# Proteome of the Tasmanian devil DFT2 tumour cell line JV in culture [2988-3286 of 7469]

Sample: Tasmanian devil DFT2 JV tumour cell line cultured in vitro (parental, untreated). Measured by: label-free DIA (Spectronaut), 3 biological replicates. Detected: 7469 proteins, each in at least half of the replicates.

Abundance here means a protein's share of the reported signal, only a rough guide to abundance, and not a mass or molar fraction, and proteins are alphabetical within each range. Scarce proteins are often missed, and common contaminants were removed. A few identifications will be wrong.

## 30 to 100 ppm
gene	name
A0A7N4NND9	Uncharacterized protein
ABLIM1	Actin binding LIM protein 1
ATP6V1G2	V-type proton ATPase subunit G
CHST14	Carbohydrate sulfotransferase
CLPB	AAA+ ATPase domain-containing protein
DVL3	Dishevelled segment polarity protein 3
EIF2AK2	Eukaryotic translation initiation factor 2 alpha kinase 2
FBLN1	Fibulin-1
GIGYF2	GYF domain-containing protein
LMO7	LIM domain 7
LOC100927631	N-acetyltransferase domain-containing protein
MRPS22	Mitochondrial ribosomal protein S22
NUDCD3	NudC domain containing 3
PRXL2B	Peroxiredoxin like 2B
ROBO1	Roundabout guidance receptor 1
SPRYD7	SPRY domain-containing protein 7
STK24	Serine/threonine kinase 24
THOC5	THO complex 5
TMEM223	Transmembrane protein 223

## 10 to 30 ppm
gene	description
A0A7N4P5L0	Clathrin/coatomer adaptor adaptin-like N-terminal domain-containing protein
A0A7N4PA22	Myosin motor domain-containing protein
A0A7N4PQ37	Glycogen [starch] synthase
A0A7N4PQY6	Aldehyde dehydrogenase domain-containing protein
A0A7N4V3J7	TOG domain-containing protein
ABCB7	ATP binding cassette subfamily B member 7
ACP6	Acid phosphatase 6, lysophosphatidic
ACTN2	Actinin alpha 2
ACY1	N-acyl-aliphatic-L-amino acid amidohydrolase
ADI1	Acireductone dioxygenase
ADO	2-aminoethanethiol dioxygenase
ADPRS	ADP-ribosylserine hydrolase
AGK	Acylglycerol kinase, mitochondrial
AGO2	Protein argonaute-2
AK1	Adenylate kinase 1
ALDH5A1	Succinate-semialdehyde dehydrogenase
ANKLE2	Ankyrin repeat and LEM domain containing 2
ANKRD60	Putative WW-binding domain-containing protein
ANTXR2	Anthrax toxin receptor
ARAP1	ArfGAP with RhoGAP domain, ankyrin repeat and PH domain 1
ARFGEF2	ADP ribosylation factor guanine nucleotide exchange factor 2
ARGLU1	Arginine and glutamate rich 1
ARHGAP35	Rho GTPase activating protein 35
ARHGEF12	Rho guanine nucleotide exchange factor 12
ARL2BP	ADP-ribosylation factor-like protein 2-binding protein
ASF1A	Anti-silencing function 1A histone chaperone
ATE1	Arginyl-tRNA--protein transferase 1
ATRAID	All-trans retinoic acid induced differentiation factor
ATXN2	Ataxin 2
ATXN3	ubiquitinyl hydrolase 1
BABAM1	BRISC and BRCA1 A complex member 1
BCAR1	BCAR1 scaffold protein, Cas family member
BCAS2	Pre-mRNA-splicing factor SPF27
BLOC1S2	Biogenesis of lysosomal organelles complex 1 subunit 2
C9orf64	Queuosine 5'-phosphate N-glycosylase/hydrolase
CADPS	Calcium dependent secretion activator
CAMLG	Guided entry of tail-anchored proteins factor
CASP8	Caspase 8
CCDC178	Coiled-coil domain containing 178
CD276	Ig-like domain-containing protein
CD2AP	CD2 associated protein
CDC123	Cell division cycle protein 123 homolog
CHD7	DNA helicase
CHM	Uncharacterized protein
CHRAC1	Transcription factor CBF/NF-Y/archaeal histone domain-containing protein
CIAO1	Probable cytosolic iron-sulfur protein assembly protein CIAO1
COIL	Coilin
COX1	Cytochrome c oxidase subunit 1
CPT1A	carnitine O-palmitoyltransferase
CRNKL1	Crooked neck pre-mRNA splicing factor 1
CRYZL1	Crystallin zeta like 1
CTU2	Cytoplasmic tRNA 2-thiolation protein 2
CYTH2	Cytohesin 2
DCAF8	DDB1 and CUL4 associated factor 8
DCUN1D5	DCN1-like protein
DHX36	RNA helicase
DLC1	DLC1 Rho GTPase activating protein
DLGAP4	DLG associated protein 4
DMAC1	DUF4536 domain-containing protein
DNAAF9	Cilia and flagella associated protein 61
DNAJC1	DnaJ heat shock protein family (Hsp40) member C1
DNAJC2	DnaJ homolog subfamily C member 2
DNTTIP2	Fcf2 pre-rRNA processing C-terminal domain-containing protein
DPY19L1	Dpy-19 like C-mannosyltransferase 1
DXO	Decapping nuclease
ECE1	Endothelin converting enzyme 1
EIF1AD	Probable RNA-binding protein EIF1AD
EIF2AK3	Eukaryotic translation initiation factor 2 alpha kinase 3
EIF2B1	Translation initiation factor eIF-2B subunit alpha
EIF2B2	Eukaryotic translation initiation factor 2B subunit beta
EIPR1	EARP and GARP complex-interacting protein 1
ELP3	Elongator complex protein 3
EMC8	ER membrane protein complex subunit 8
EMG1	EMG1 N1-specific pseudouridine methyltransferase
ENOPH1	Enolase-phosphatase 1
EXOC1	Exocyst complex component 1
EXOG	Exo/endonuclease G
FADS1	Fatty acid desaturase 1
FASTKD2	RAP domain-containing protein
FOXRED2	FAD dependent oxidoreductase domain containing 2
FRMD4A	FERM domain containing 4A
FUNDC2	FUN14 domain containing 2
G3WFQ7	VWFA domain-containing protein
GAK	Cyclin G associated kinase
GALNT7	Polypeptide N-acetylgalactosaminyltransferase
GEMIN8	Gem nuclear organelle associated protein 8
GGA1	Golgi associated, gamma adaptin ear containing, ARF binding protein 1
GM2A	MD-2-related lipid-recognition domain-containing protein
GNPAT	Dihydroxyacetone phosphate acyltransferase
GNPDA2	Glucosamine-6-phosphate isomerase
GOLGA5	Golgin subfamily A member 5
HAGH	Hydroxyacylglutathione hydrolase
HDAC10	Histone deacetylase domain-containing protein
HSPA13	Heat shock protein family A (Hsp70) member 13
IBA57	Iron-sulfur cluster assembly factor IBA57
IGSF11	Immunoglobulin superfamily member 11
IGSF3	Immunoglobulin superfamily member 3
IGSF8	Immunoglobulin superfamily member 8
INTS11	Integrator complex subunit 11
ITPA	Inosine triphosphatase
IVD	Isovaleryl-CoA dehydrogenase, mitochondrial
JAM3	Junctional adhesion molecule 3
KCNV2	Potassium voltage-gated channel modifier subfamily V member 2
KCTD10	Potassium channel tetramerisation-type BTB domain-containing protein
KIF11	Kinesin family member 11
KNTC1	Kinetochore associated 1
KTI12	KTI12 chromatin associated homolog
LACTB2	Endoribonuclease LACTB2
LAMA2	Laminin subunit alpha 2
LANCL2	LanC like 2
LDHB	L-lactate dehydrogenase
LDLR	Low density lipoprotein receptor
LMNB1	Lamin B1
LOC100916768	Uncharacterized protein
LOC100921588	Septin
LOC100927091	glutathione transferase
LOC100928456	GB1/RHD3-type G domain-containing protein
LOC100932522	Tubulin alpha chain
LONP2	Lon protease homolog 2, peroxisomal
LSM14B	LSM family member 14B
LXN	Latexin
LYPLA2	palmitoyl-protein hydrolase
MCCC2	methylcrotonoyl-CoA carboxylase
MCMBP	Mini-chromosome maintenance complex-binding protein
MED4	Mediator of RNA polymerase II transcription subunit 4
MICU2	Mitochondrial calcium uptake 2
MINDY3	Ubiquitin carboxyl-terminal hydrolase MINDY
MPHOSPH10	U3 small nucleolar ribonucleoprotein protein MPP10
MRC2	Mannose receptor C type 2
MRPL2	Mitochondrial ribosomal protein L2
MRPL58	Mitochondrial ribosomal protein L58
MTA1	Metastasis associated 1
MTMR9	Myotubularin phosphatase domain-containing protein
MTPAP	Mitochondrial poly(A) polymerase
MYEF2	Myelin expression factor 2
MYH3	Myosin heavy chain 3
MYL9	Myosin light chain 9
NAALADL2	N-acetylated alpha-linked acidic dipeptidase like 2
NDC1	Nucleoporin NDC1
NEK6	NIMA related kinase 6
NEU1	exo-alpha-sialidase
NFYB	Nuclear transcription factor Y subunit beta
NID2	Nidogen 2
NRP2	Neuropilin
NUDCD1	NudC domain-containing protein 1
NUDT2	Bis(5'-nucleosyl)-tetraphosphatase [asymmetrical]
NUFIP2	Nuclear FMR1 interacting protein 2
NUP133	Nucleoporin 133
NUP62	Nucleoporin NSP1-like C-terminal domain-containing protein
NUP85	Nuclear pore complex protein Nup85
ORMDL1	ORM1-like protein
OXR1	Oxidation resistance 1
PALMD	Palmdelphin
PANK2	Pantothenate kinase 2
PARL	Peptidase S54 rhomboid domain-containing protein
PARN	Poly(A)-specific ribonuclease PARN
PBXIP1	PBX homeobox interacting protein 1
PCBD2	4a-hydroxytetrahydrobiopterin dehydratase
PCID2	PCI domain-containing protein 2
PCYT1A	choline-phosphate cytidylyltransferase
PDGFRB	receptor protein-tyrosine kinase
PEX14	Peroxisomal membrane protein PEX14
PGGT1B	Geranylgeranyl transferase type-1 subunit beta
PGS1	CDP-diacylglycerol--glycerol-3-phosphate 3-phosphatidyltransferase
PHC2	Polyhomeotic homolog 2
PIGU	Phosphatidylinositol glycan anchor biosynthesis class U
PIK3R4	non-specific serine/threonine protein kinase
PIP4K2A	Phosphatidylinositol-5-phosphate 4-kinase type 2 alpha
PIP5KL1	PIPK domain-containing protein
PLCG2	1-phosphatidylinositol 4,5-bisphosphate phosphodiesterase gamma
PLGRKT	Plasminogen receptor with a C-terminal lysine
POFUT1	GDP-fucose protein O-fucosyltransferase 1
POLR1A	DNA-directed RNA polymerase subunit
POLR1B	DNA-directed RNA polymerase subunit beta
POLR2F	DNA-directed RNA polymerases I, II, and III subunit RPABC2
POLR2H	DNA-directed RNA polymerases I, II, and III subunit RPABC3
PPIG	Peptidylprolyl isomerase G
PPP1R10	Serine/threonine-protein phosphatase 1 regulatory subunit 10
PPP1R12C	cGMP-dependent protein kinase interacting domain-containing protein
PPP2R2D	Serine/threonine-protein phosphatase 2A 55 kDa regulatory subunit B
PPP3R1	Protein phosphatase 3 regulatory subunit B, alpha
PRKAG1	Protein kinase AMP-activated non-catalytic subunit gamma 1
PRPF38B	Pre-mRNA-splicing factor 38B
PRRC1	Non-canonical purine NTP phosphatase/PRRC1 domain-containing protein
PSME3IP1	Proteasome activator subunit 3 interacting protein 1
PTK7	Protein tyrosine kinase 7 (inactive)
PUDP	Pseudouridine 5'-phosphatase
QRICH1	Glutamine rich 1
QSOX2	Sulfhydryl oxidase
RAB2B	RAB2B, member RAS oncogene family
RAB3GAP1	Rab3 GTPase-activating protein catalytic subunit
RAB3GAP2	RAB3 GTPase activating non-catalytic protein subunit 2
RABAC1	PRA1 family protein
RABGAP1L	RAB GTPase activating protein 1 like
RABL3	RAB, member of RAS oncogene family like 3
RBBP5	RB binding protein 5, histone lysine methyltransferase complex subunit
RBM34	RNA binding motif protein 34
RBM42	RNA-binding protein 42
RBMS2	RNA binding motif single stranded interacting protein 2
RCOR1	REST corepressor 1
RCSD1	RCSD domain containing 1
RELCH	RAB11 binding and LisH domain, coiled-coil and HEAT repeat containing
RHBDD2	Rhomboid domain containing 2
RHOB	Ras homolog family member B
RIOK3	Serine/threonine-protein kinase RIO3
RIOX1	Bifunctional lysine-specific demethylase and histidyl-hydroxylase
RNF217	Ring finger protein 217
ROCK2	non-specific serine/threonine protein kinase
RPE	Ribulose-phosphate 3-epimerase
RPS6KA4	non-specific serine/threonine protein kinase
RPS6KA5	Ribosomal protein S6 kinase
RTF1	Plus3 domain-containing protein
S100A1	Protein S100
SDC2	Syndecan
SEPTIN8	Septin
SLC35B2	Solute carrier family 35 member B2
SLC38A7	Solute carrier family 38 member 7
SMPD2	sphingomyelin phosphodiesterase
SNCG	Gamma-synuclein
SNTA1	Syntrophin alpha 1
SNX17	Sorting nexin-17
SOX10	SRY-box transcription factor 10
SRGAP1	SLIT-ROBO Rho GTPase activating protein 1
SRPK1	SRSF protein kinase 1
SRSF12	Serine and arginine rich splicing factor 12
SSBP2	Single stranded DNA binding protein 2
SSU72	RNA polymerase II subunit A C-terminal domain phosphatase SSU72
ST8SIA1	ST8 alpha-N-acetyl-neuraminide alpha-2,8-sialyltransferase 1
STAM2	Signal transducing adaptor molecule 2
STK25	Serine/threonine kinase 25
STK26	Serine/threonine kinase 26
STK38L	Serine/threonine kinase 38 like
SUDS3	SDS3 homolog, SIN3A corepressor complex component
SURF1	SURF1-like protein
SYMPK	Symplekin scaffold protein
TAOK1	TAO kinase 1
TARS2	threonine--tRNA ligase
TATDN1	TatD DNase domain containing 1
TBC1D9B	TBC1 domain family member 9B
TBL3	Transducin beta like 3
TDRD3	Tudor domain-containing protein 3
TEAD1	TEA domain transcription factor 1
TEP1	Telomerase associated protein 1
TEX10	Testis expressed 10
TEX264	Testis expressed 264, ER-phagy receptor
TFAM	HMG box domain-containing protein
TGFB2	Transforming growth factor beta
TIMM10	Mitochondrial import inner membrane translocase subunit
TIMM17B	Mitochondrial import inner membrane translocase subunit TIM17
TIMM22	Mitochondrial import inner membrane translocase subunit TIM22
TMBIM6	Bax inhibitor 1
TMEM161B	Transmembrane protein 161B
TMEM30A	Cell cycle control protein
TOM1L2	Target of myb1 like 2 membrane trafficking protein
TPCN1	Two pore segment channel 1
TRAPPC12	Trafficking protein particle complex subunit 12
TRMT6	tRNA (adenine(58)-N(1))-methyltransferase non-catalytic subunit TRM6
TUBGCP4	Gamma-tubulin complex component
TUSC2	Tumor suppressor 2, mitochondrial calcium regulator
TXLNA	Taxilin alpha
UBE2H	Ubiquitin conjugating enzyme E2 H
UBE3A	Ubiquitin-protein ligase E3A
UBE4B	Ubiquitin conjugation factor E4
UCK2	Uridine-cytidine kinase
USP24	ubiquitinyl hydrolase 1
USP48	Ubiquitin carboxyl-terminal hydrolase 48
UTP15	U3 small nucleolar RNA-associated protein 15 homolog
VPS33A	VPS33A core subunit of CORVET and HOPS complexes
VPS35L	VPS35 endosomal protein-sorting factor-like
VSNL1	Visinin like 1
WASHC2C	FAM21/CAPZIP domain-containing protein
WDR44	WD repeat-containing protein 44
WDR74	WD repeat domain 74
XRN1	5'-3' exoribonuclease 1
YIPF3	Yip1 domain family member 3
ZDHHC17	Palmitoyltransferase
ZMIZ1	Zinc finger MIZ-type containing 1
ZNF638	Zinc finger protein 638
ZNRD2	Zinc ribbon domain containing 2
ZPR1	ZPR1 zinc finger